Carbamoyl phosphate synthase arginine-specific small chain (CPA1) in Candida albicans [Q5AML6]

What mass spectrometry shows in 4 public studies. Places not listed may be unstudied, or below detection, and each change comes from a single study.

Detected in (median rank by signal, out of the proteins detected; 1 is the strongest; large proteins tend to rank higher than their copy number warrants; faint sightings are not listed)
• cultured cells [rank 2000 of 3600 (3 studies, 1600 to 2300)]
• bone marrow-derived macrophages (Mus musculus with Candida albicans) [rank 6400 of 9300 (1 study)]

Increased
• Lee medium vs YNB minimal medium [Candida albicans SC5314 cells]: 3.7× (n=4)
• 15 min copper stress vs before copper, wild type [Candida albicans cells]: 1.8× (n=3)
• 60 min copper stress vs before copper, wild type [Candida albicans cells]: 1.6× (n=2)

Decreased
• Spider medium vs YNB minimal medium [Candida albicans SC5314 cells]: 2.4× (n=4)